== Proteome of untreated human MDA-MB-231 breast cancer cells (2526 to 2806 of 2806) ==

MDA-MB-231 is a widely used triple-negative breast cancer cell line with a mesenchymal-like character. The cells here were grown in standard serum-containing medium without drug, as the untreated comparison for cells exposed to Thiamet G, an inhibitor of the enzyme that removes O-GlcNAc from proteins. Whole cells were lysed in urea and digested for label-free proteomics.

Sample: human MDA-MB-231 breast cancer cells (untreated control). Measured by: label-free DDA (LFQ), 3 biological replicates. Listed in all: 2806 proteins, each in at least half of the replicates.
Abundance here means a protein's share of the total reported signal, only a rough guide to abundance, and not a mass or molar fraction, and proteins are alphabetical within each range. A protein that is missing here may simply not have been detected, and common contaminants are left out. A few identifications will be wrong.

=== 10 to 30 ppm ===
symbol	protein
AAMP	Angio-associated migratory cell protein
ABHD12	Lysophosphatidylserine lipase ABHD12
ABHD6	Monoacylglycerol lipase ABHD6
ACACA	Acetyl-CoA carboxylase 1
ACADS	Short-chain specific acyl-CoA dehydrogenase, mitochondrial
ADGRG1	Adhesion G-protein coupled receptor G1
ADK	Adenosine kinase
AGL	Glycogen debranching enzyme
AHCTF1	Protein ELYS
AKAP12	A-kinase anchor protein 12
AKR7A2	Aflatoxin B1 aldehyde reductase member 2
ALG9	Alpha-1,2-mannosyltransferase ALG9
ANLN	Anillin
ANO10	Anoctamin-10
AP1M1	AP-1 complex subunit mu-1
AP3S1	AP-3 complex subunit sigma-1
ARID1A	AT-rich interactive domain-containing protein 1A
ARL2	ADP-ribosylation factor-like protein 2
ARMCX3	Armadillo repeat-containing X-linked protein 3
ATAD2	ATPase family AAA domain-containing protein 2
ATG5	Autophagy protein 5
ATP13A3	Polyamine-transporting ATPase 13A3
BABAM1	BRISC and BRCA1-A complex member 1
BAG5	BAG family molecular chaperone regulator 5
BCKDHA	2-oxoisovalerate dehydrogenase subunit alpha, mitochondrial
BCKDHB	2-oxoisovalerate dehydrogenase subunit beta, mitochondrial
BRCC3	Lys-63-specific deubiquitinase BRCC36
BTN3A3	Butyrophilin subfamily 3 member A3
C2CD5	C2 domain-containing protein 5
C3orf38	Uncharacterized protein C3orf38
CASK	Peripheral plasma membrane protein CASK
CCDC134	Coiled-coil domain-containing protein 134
CCDC9	Coiled-coil domain-containing protein 9
CCN2	CCN family member 2
CD2AP	CD2-associated protein
CDC16	Cell division cycle protein 16 homolog
CDC42EP1	Cdc42 effector protein 1
CDC73	Parafibromin
CEMIP	Cell migration-inducing and hyaluronan-binding protein
CHAF1A	Chromatin assembly factor 1 subunit A
CLEC2B	C-type lectin domain family 2 member B
COG3	Conserved oligomeric Golgi complex subunit 3
COL18A1	Collagen alpha-1(XVIII) chain
COPS5	COP9 signalosome complex subunit 5
COQ3	Ubiquinone biosynthesis O-methyltransferase, mitochondrial
COQ9	Ubiquinone biosynthesis protein COQ9, mitochondrial
CSPG4	Chondroitin sulfate proteoglycan 4
CTDSP1	Carboxy-terminal domain RNA polymerase II polypeptide A small phosphatase 1
CUL5	Cullin-5
DCBLD2	Discoidin, CUB and LCCL domain-containing protein 2
DDX51	ATP-dependent RNA helicase DDX51
DMAC2	Distal membrane-arm assembly complex protein 2
DNASE1L1	Deoxyribonuclease-1-like 1
DPY19L1	Protein C-mannosyl-transferase DPY19L1
DRG1	Developmentally-regulated GTP-binding protein 1
ECPAS	Proteasome adapter and scaffold protein ECM29
EHMT1	Histone-lysine N-methyltransferase EHMT1
ELAC2	Zinc phosphodiesterase ELAC protein 2
ELMO2	Engulfment and cell motility protein 2
ENAH	Protein enabled homolog
EPB41	Protein 4.1
EPHB2/EPHB1	Ephrin type-B receptor 2
EPHB4	Ephrin type-B receptor 4
ERC1	ELKS/Rab6-interacting/CAST family member 1
ERO1B	ERO1-like protein beta
EXOC8	Exocyst complex component 8
EXOSC3	Exosome complex component RRP40
EXOSC9	Exosome complex component RRP45
FADD	FAS-associated death domain protein
FAM107B	Protein FAM107B
FAM50A	Protein FAM50A
FGFR1OP2	FGFR1 oncogene partner 2
FKBP14	Peptidyl-prolyl cis-trans isomerase FKBP14
GAA	Lysosomal alpha-glucosidase
GAK	Cyclin-G-associated kinase
GATAD2A	Transcriptional repressor p66-alpha
GDAP2	Ganglioside-induced differentiation-associated protein 2
GGA1	ADP-ribosylation factor-binding protein GGA1
GLT8D1	Glycosyltransferase 8 domain-containing protein 1
GNE	Bifunctional UDP-N-acetylglucosamine 2-epimerase/N-acetylmannosamine kinase
GPATCH8	G patch domain-containing protein 8
GPS1	COP9 signalosome complex subunit 1
GSDME	Gasdermin-E
GSS	Glutathione synthetase
GSTM3	Glutathione S-transferase Mu 3
GTF3C4	General transcription factor 3C polypeptide 4
HDAC3	Histone deacetylase 3
HLA-E	HLA class I histocompatibility antigen, alpha chain E
HMBS	Porphobilinogen deaminase
HMGA2	High mobility group protein HMGI-C
HP1BP3	Heterochromatin protein 1-binding protein 3
HSPBP1	Hsp70-binding protein 1
HUWE1	E3 ubiquitin-protein ligase HUWE1
HYPK	Huntingtin-interacting protein K
IL18	Interleukin-18
ING3	Inhibitor of growth protein 3
INTS13	Integrator complex subunit 13
INTS14	Integrator complex subunit 14
INTS2	Integrator complex subunit 2
KAT7	Histone acetyltransferase KAT7
KCTD14	BTB/POZ domain-containing protein KCTD14
KRR1	KRR1 small subunit processome component homolog
LARP4	La-related protein 4
LIMCH1	LIM and calponin homology domains-containing protein 1
LIPA	Lysosomal acid lipase/cholesteryl ester hydrolase
LOXL2	Lysyl oxidase homolog 2
LRBA	Lipopolysaccharide-responsive and beige-like anchor protein
LRCH1	Leucine-rich repeat and calponin homology domain-containing protein 1
LRRC1	Leucine-rich repeat-containing protein 1
LRRC8E	Volume-regulated anion channel subunit LRRC8E
LRWD1	Leucine-rich repeat and WD repeat-containing protein 1
LUC7L	Putative RNA-binding protein Luc7-like 1
LUZP1	Leucine zipper protein 1
MAOA	Amine oxidase [flavin-containing] A
MAP2K3	Dual specificity mitogen-activated protein kinase kinase 3
MAT2B	Methionine adenosyltransferase 2 subunit beta
MBD2	Methyl-CpG-binding domain protein 2
MCUR1	Mitochondrial calcium uniporter regulator 1
MEN1	Menin
MFN1	Mitofusin-1
MGAT4B	Alpha-1,3-mannosyl-glycoprotein 4-beta-N-acetylglucosaminyltransferase B
MGST3	Glutathione S-transferase 3, mitochondrial
MOV10	Helicase MOV-10
MPHOSPH6	M-phase phosphoprotein 6
MPHOSPH8	M-phase phosphoprotein 8
MRPL20	Large ribosomal subunit protein bL20m
MRPL9	Large ribosomal subunit protein bL9m
MRPS21	Small ribosomal subunit protein bS21m
MRPS9	Small ribosomal subunit protein uS9m
MT-ATP8	ATP synthase F(0) complex subunit 8
MTFR1L	Mitochondrial fission regulator 1-like
MTOR	Serine/threonine-protein kinase mTOR
MYO5A	Unconventional myosin-Va
NAA25	N-alpha-acetyltransferase 25, NatB auxiliary subunit
NBN	Nibrin
NDRG3	Protein NDRG3
NDUFAF1	Complex I intermediate-associated protein 30, mitochondrial
NDUFB11	NADH dehydrogenase [ubiquinone] 1 beta subcomplex subunit 11, mitochondrial
NDUFB3	NADH dehydrogenase [ubiquinone] 1 beta subcomplex subunit 3
NDUFB5	NADH dehydrogenase [ubiquinone] 1 beta subcomplex subunit 5, mitochondrial
NFATC2	Nuclear factor of activated T-cells, cytoplasmic 2
NFU1	NFU1 iron-sulfur cluster scaffold homolog, mitochondrial
NISCH	Nischarin
NIT2	Omega-amidase NIT2
NMD3	60S ribosomal export protein NMD3
NOSIP	Nitric oxide synthase-interacting protein
NR3C1	Glucocorticoid receptor
NSFL1C	NSFL1 cofactor p47
NT5C2	Cytosolic purine 5'-nucleotidase
NUMB	Protein numb homolog
NXN	Nucleoredoxin
OGFR	Opioid growth factor receptor
ORC5	Origin recognition complex subunit 5
P3H2	Prolyl 3-hydroxylase 2
PACSIN3	Protein kinase C and casein kinase substrate in neurons protein 3
PARP12	Protein mono-ADP-ribosyltransferase PARP12
PDCD11	Protein RRP5 homolog
PDE8A	High affinity cAMP-specific and IBMX-insensitive 3',5'-cyclic phosphodiesterase 8A
PDP1	[Pyruvate dehydrogenase [acetyl-transferring]]-phosphatase 1, mitochondrial
PDPR	Pyruvate dehydrogenase phosphatase regulatory subunit, mitochondrial
PIGS	GPI-anchor transamidase component PIGS
PIP4K2C	Phosphatidylinositol 5-phosphate 4-kinase type-2 gamma
PLA2G4A	Cytosolic phospholipase A2
PLXND1	Plexin-D1
PNO1	RNA-binding protein PNO1
POLDIP3	Polymerase delta-interacting protein 3
POLR1G	DNA-directed RNA polymerase I subunit RPA34
POMGNT1	Protein O-linked-mannose beta-1,2-N-acetylglucosaminyltransferase 1
POMK	Protein O-mannose kinase
POU2F1	POU domain, class 2, transcription factor 1
PPHLN1	Periphilin-1
PPM1F	Protein phosphatase 1F
PPP2R5D/PPP2R5C	Serine/threonine-protein phosphatase 2A 56 kDa regulatory subunit delta isoform
PPWD1	Peptidylprolyl isomerase domain and WD repeat-containing protein 1
PRMT3	Protein arginine N-methyltransferase 3
PSMD9	26S proteasome non-ATPase regulatory subunit 9
PTP4A1	Protein tyrosine phosphatase type IVA 1
PTPRE	Receptor-type tyrosine-protein phosphatase epsilon
PTPRM	Receptor-type tyrosine-protein phosphatase mu
PUM1	Pumilio homolog 1
PXN	Paxillin
RAB12	Ras-related protein Rab-12
RAB27A	Ras-related protein Rab-27A
RAB4B	Ras-related protein Rab-4B
RAB8B	Ras-related protein Rab-8B
RABGGTA	Geranylgeranyl transferase type-2 subunit alpha
RACGAP1	Rac GTPase-activating protein 1
RAP1GDS1	Rap1 GTPase-GDP dissociation stimulator 1
RBM5	RNA-binding protein 5
RELA	Transcription factor p65
RETREG3	Reticulophagy regulator 3
RNF31	E3 ubiquitin-protein ligase RNF31
RNF40	E3 ubiquitin-protein ligase BRE1B
ROCK2	Rho-associated protein kinase 2
RPP40	Ribonuclease P protein subunit p40
RRP8	Ribosomal RNA-processing protein 8
SARS2	Serine--tRNA ligase, mitochondrial
SCARB1	Scavenger receptor class B member 1
SEC24A	Protein transport protein Sec24A
SHCBP1	SHC SH2 domain-binding protein 1
SIL1	Nucleotide exchange factor SIL1
SLC12A2	Solute carrier family 12 member 2
SLC12A4	Solute carrier family 12 member 4
SLC25A20	Mitochondrial carnitine/acylcarnitine carrier protein
SLC25A32	Solute carrier family 25 member 32
SLC35B2	Adenosine 3'-phospho 5'-phosphosulfate transporter 1
SLC35E1	Solute carrier family 35 member E1
SLK	STE20-like serine/threonine-protein kinase
SLMAP	Sarcolemmal membrane-associated protein
SLTM	SAFB-like transcription modulator
SMARCA2	SWI/SNF-related matrix-associated actin-dependent regulator of chromatin subfamily A member 2
SNX9	Sorting nexin-9
SPAG5	Sperm-associated antigen 5
SPIN1/SPIN2B/SPIN2A	Spindlin-1
SRC	Proto-oncogene tyrosine-protein kinase Src
STEAP3	Metalloreductase STEAP3
STK11IP	Serine/threonine-protein kinase 11-interacting protein
TAF4	Transcription initiation factor TFIID subunit 4
TBC1D2B	TBC1 domain family member 2B
TBCD	Tubulin-specific chaperone D
TCEA1	Transcription elongation factor A protein 1
TEX10	Testis-expressed protein 10
TEX264	Testis-expressed protein 264
TGFB2	Transforming growth factor beta-2 proprotein
TGOLN2	Trans-Golgi network integral membrane protein 2
THNSL1	Threonine synthase-like 1
THOC2	THO complex subunit 2
TMEM237	Transmembrane protein 237
TOP2A	DNA topoisomerase 2-alpha
TOR1B	Torsin-1B
TOX4/TOX3	TOX high mobility group box family member 4
TRAPPC3	Trafficking protein particle complex subunit 3
TRAPPC6B	Trafficking protein particle complex subunit 6B
TRIM33	E3 ubiquitin-protein ligase TRIM33
TRIP12	E3 ubiquitin-protein ligase TRIP12
UBE2S	Ubiquitin-conjugating enzyme E2 S
UBQLN4	Ubiquilin-4
UFD1	Ubiquitin recognition factor in ER-associated degradation protein 1
UNC13D	Protein unc-13 homolog D
UROD	Uroporphyrinogen decarboxylase
USP15	Ubiquitin carboxyl-terminal hydrolase 15
VIRMA	Protein virilizer homolog
WRAP53	Telomerase Cajal body protein 1
WTAP	Pre-mRNA-splicing regulator WTAP
YTHDF2	YTH domain-containing family protein 2
ZC3H4	Zinc finger CCCH domain-containing protein 4
ZDHHC20	Palmitoyltransferase ZDHHC20
ZFR	Zinc finger RNA-binding protein
ZNF280C	Zinc finger protein 280C

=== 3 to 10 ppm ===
gene	description
ANKRD13A	Ankyrin repeat domain-containing protein 13A
ARID4B	AT-rich interactive domain-containing protein 4B
BAZ1B	Tyrosine-protein kinase BAZ1B
BMPR1A	Bone morphogenetic protein receptor type-1A
BNIP1	Vesicle transport protein SEC20
BTAF1	TATA-binding protein-associated factor 172
CLCC1	Chloride channel CLIC-like protein 1
CSF1	Macrophage colony-stimulating factor 1
CSNK1G3/CSNK1G2	Casein kinase I isoform gamma-3
DHRS4/DHRS4L1	Dehydrogenase/reductase SDR family member 4
ERCC6L	DNA excision repair protein ERCC-6-like
EXOC4	Exocyst complex component 4
EXOSC8	Exosome complex component RRP43
FADS2	Acyl-CoA 6-desaturase
FAM234B	Protein FAM234B
FAS	Tumor necrosis factor receptor superfamily member 6
FKBP15	FK506-binding protein 15
GXYLT1	Glucoside xylosyltransferase 1
ITGB3	Integrin beta-3
LYRM7	Complex III assembly factor LYRM7
NCOR1	Nuclear receptor corepressor 1
NEK9	Serine/threonine-protein kinase Nek9
PCNT	Pericentrin
POLR2G	DNA-directed RNA polymerase II subunit RPB7
PPP1R10	Serine/threonine-protein phosphatase 1 regulatory subunit 10
PRKAG1	5'-AMP-activated protein kinase subunit gamma-1
PRPF6	Pre-mRNA-processing factor 6
PSMF1	Proteasome inhibitor PI31 subunit
PTDSS2	Phosphatidylserine synthase 2
STK39	STE20/SPS1-related proline-alanine-rich protein kinase
TKFC	Triokinase/FMN cyclase
TMEM33	Transmembrane protein 33